# Proteome of mock-transfected human SW480 colorectal cancer cells (rows 1–315 of 6934)

SW480 is a human colorectal adenocarcinoma line established from a primary tumour. These cells carried a stable mock transfection and were kept without serum for 48 hours before whole-cell lysis. They serve as the control for cells stably overexpressing the actin-capping protein TMOD2.

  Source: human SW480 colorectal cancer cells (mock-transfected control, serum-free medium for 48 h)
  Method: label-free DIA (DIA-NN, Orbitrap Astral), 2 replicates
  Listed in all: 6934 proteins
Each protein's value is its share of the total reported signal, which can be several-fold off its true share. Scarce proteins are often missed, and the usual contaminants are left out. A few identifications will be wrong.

ACTG1: 2.7%; EEF1A1: 1.4%; HSP90AA1: 1%; PPIA: 1%; H1-4: 0.97%; HSPD1: 0.64%; HSP90AB1: 0.62%; GAPDH: 0.62%; ENO1: 0.61%; TUBA1C: 0.56%; NPM1: 0.54%.
H1-5: 0.53%; SFN: 0.53%; PKM: 0.52%; KRT8: 0.5%; LDHB: 0.48%; KRT18: 0.47%; HSPA8: 0.46%; ACTN4: 0.46%; PFN1: 0.43%; EEF1G: 0.43%; H2AZ1/H2AZ2: 0.41%.
NME1: 0.4%; ANXA2: 0.39%; PRDX1: 0.38%; CFL1: 0.37%; DDX39A: 0.37%; YWHAZ: 0.35%; SLC25A5: 0.34%; TPI1: 0.34%; H4C1: 0.34%; YWHAE: 0.33%; RPS6: 0.32%.
RPS25: 0.32%; HNRNPA1: 0.3%; ALDOA: 0.3%; RPS8: 0.3%; RPL6: 0.3%; EEF2: 0.29%; TUBB: 0.29%; TUBB4B: 0.29%; HNRNPA2B1: 0.28%; EIF4A1: 0.28%; LDHA: 0.28%.
S100A4: 0.27%; RPL30: 0.26%; MDH2: 0.26%; TPM4: 0.26%; S100A11: 0.26%; PRDX4: 0.26%; RPS18: 0.25%; RPS9: 0.25%; EZR: 0.25%; TUBA4A: 0.24%; PGK1: 0.24%.
RBP1: 0.24%; TGM2: 0.23%; NCL: 0.23%; HSP90B1: 0.22%; RAN: 0.22%; RPL12: 0.22%; ACTN1: 0.22%; LMNA: 0.21%; RPL26: 0.21%; RPS20: 0.21%; TKT: 0.2%.
FLNA: 0.2%; RPL22: 0.2%; RPS3: 0.2%; XRCC6: 0.2%; PDIA3: 0.2%; HSPA5: 0.2%; RPS4X: 0.2%; H2BC12/H2BC12L/H2BC5/…: 0.2%; HNRNPU: 0.19%; RPL10A: 0.19%; RPL34: 0.19%.
RPL7A: 0.18%; RPL23: 0.18%; TRIM28: 0.18%; SET: 0.18%; RPL10: 0.18%; HSPA9: 0.17%; RPS19: 0.17%; YWHAB: 0.17%; RPL27A: 0.17%; PHB1: 0.17%; KRT19: 0.17%.
ARF4: 0.17%; XPNPEP3: 0.16%; AHCY: 0.16%; ANP32B: 0.16%; PHB2: 0.16%; PCNA: 0.16%; DDX3X: 0.16%; RPL9: 0.16%; PA2G4: 0.16%; PRDX6: 0.16%; GPI: 0.16%.
RPS3A: 0.16%; HSPA1A/HSPA1B: 0.16%; RACK1: 0.15%; ARF1: 0.15%; CLIC1: 0.15%; PCBP1: 0.15%; YWHAG: 0.15%; RPS2: 0.15%; RPSA: 0.15%; ATP1A1: 0.14%; RPS16: 0.14%.
SLC1A5: 0.14%; ATP5F1A: 0.14%; PABPC1: 0.14%; RPL4: 0.14%; RPL15: 0.14%; VDAC1: 0.14%; STIP1: 0.14%; PSMA1: 0.14%; VIM: 0.14%; TFRC: 0.13%; HMGB2: 0.13%.
LASP1: 0.13%; RPL7: 0.13%; EEF1B2: 0.13%; RPS27: 0.13%; RPL27: 0.13%; CYCS: 0.13%; NAMPT: 0.13%; RPS13: 0.13%; MDH1: 0.13%; ASNS: 0.13%; CLTC: 0.13%.
ANP32A: 0.13%; BCAP31: 0.13%; RPS11: 0.13%; GNAI2: 0.13%; S100A10: 0.13%; STMN1: 0.13%; EIF2S1: 0.13%; SLC2A1: 0.13%; RPL13: 0.13%; PSMA7: 0.12%; ARHGDIA: 0.12%.
SLC25A3: 0.12%; CCT8: 0.12%; NONO: 0.12%; RAB33B: 0.12%; VCP: 0.12%; RAB1A: 0.12%; MSN: 0.12%; HSPB1: 0.12%; P4HB: 0.12%; EIF4B: 0.12%; SHMT2: 0.12%.
CCT4: 0.12%; RAB7A: 0.12%; RANBP1: 0.12%; GSTO1: 0.12%; HNRNPM: 0.12%; MYH9: 0.11%; XRCC5: 0.11%; PPIB: 0.11%; SFPQ: 0.11%; RPS17: 0.11%; RBBP7: 0.11%.
EIF2S3: 0.11%; TPM3: 0.11%; RPL18: 0.11%; FASN: 0.11%; RPLP0: 0.11%; RCN1: 0.11%; TUFM: 0.11%; FBL: 0.11%; EIF4G1: 0.11%; CCT6A: 0.11%; CANX: 0.11%.
RPS27A: 0.11%; HNRNPR: 0.11%; VDAC2: 0.11%; GNB2: 0.1%; RHOA: 0.1%; GOT2: 0.1%; LAMP1: 0.1%; SYNCRIP: 0.1%; YWHAQ: 0.1%; TCP1: 0.1%; ANXA3: 0.099%.
PRDX2: 0.098%; UBA1: 0.098%; FLNB: 0.098%; TRAP1: 0.097%; DDX39B: 0.097%; RPL11: 0.097%; ATIC: 0.097%; AHSA1: 0.097%; RPL3: 0.097%; G3BP1: 0.096%; H1-0: 0.096%.
TALDO1: 0.096%; CALR: 0.095%; RPL28: 0.095%; RPS10: 0.095%; PPA1: 0.094%; NUDC: 0.094%; AHNAK: 0.094%; APMAP: 0.093%; RPL24: 0.093%; SRSF1: 0.092%; PAICS: 0.092%.
COTL1: 0.091%; GMPS: 0.09%; PGAM1: 0.09%; YBX1: 0.09%; DDX5: 0.09%; RPS5: 0.09%; IPO7: 0.09%; HNRNPK: 0.09%; CD9: 0.09%; PCBP2: 0.089%; RNH1: 0.089%.
CSE1L: 0.089%; HNRNPA3: 0.087%; DDX17: 0.087%; RPL36: 0.087%; NQO1: 0.086%; KPNB1: 0.085%; ST13: 0.085%; SRSF3: 0.085%; CCT5: 0.085%; RPS12: 0.085%; SSB: 0.085%.
CCT3: 0.084%; EEF1D: 0.084%; PDAP1: 0.084%; RPL23A: 0.084%; TPT1: 0.084%; IMPDH2: 0.084%; UBE2I: 0.084%; PSMA4: 0.084%; SNRPD2: 0.083%; GART: 0.083%; SND1: 0.083%.
RPL21: 0.083%; EIF5: 0.083%; ATP5F1B: 0.082%; SBDS: 0.082%; RPS15A: 0.081%; HNRNPF: 0.08%; MAPRE1: 0.08%; PSME1: 0.08%; RPL13A: 0.079%; SSBP1: 0.079%; HMGB1: 0.078%.
COX4I1: 0.078%; CRABP2: 0.078%; PTBP1: 0.078%; TOMM40: 0.078%; PARK7: 0.077%; FABP5: 0.077%; RPL17: 0.077%; RPL14: 0.076%; HSPA4: 0.076%; RAB5C: 0.076%; RPL5: 0.076%.
RPN1: 0.075%; HPRT1: 0.075%; RPL35: 0.074%; SUB1: 0.074%; EIF3J: 0.074%; RPL8: 0.074%; RUVBL1: 0.074%; GARS1: 0.073%; PPA2: 0.073%; GDI2: 0.072%; FKBP4: 0.072%.
PTGES3: 0.071%; U2AF1: 0.071%; HNRNPH1: 0.071%; ANXA5: 0.071%; AK2: 0.071%; ASS1: 0.07%; PSAT1: 0.07%; ATP1B3: 0.069%; GSTP1: 0.069%; LRPPRC: 0.069%; HNRNPC: 0.069%.
CCT7: 0.069%; ACLY: 0.069%; SRP9: 0.068%; ETFA: 0.067%; OLA1: 0.067%; DDOST: 0.066%; SLC3A2: 0.066%; EIF6: 0.066%; RPLP2: 0.066%; HDGF: 0.066%; SERPINH1: 0.066%.
APEX1: 0.066%; PRKCSH: 0.066%; KPNA2: 0.066%; GANAB: 0.065%; CS: 0.065%; DHX9: 0.065%; PPP2R1A: 0.065%; PEBP1: 0.064%; PRKDC: 0.064%; CCT2: 0.064%; PDIA6: 0.064%.
RRM2: 0.064%; LRRC59: 0.064%; BSG: 0.063%; SRSF2: 0.063%; C1QBP: 0.063%; CTSD: 0.063%; MYO1D: 0.062%.

Besides keratins 8 and 18, S100A4, annexin A2 and alpha-actinin-4 rank high. SW480 cells are known for a partly mesenchymal, motile phenotype, and these proteins are linked to motility.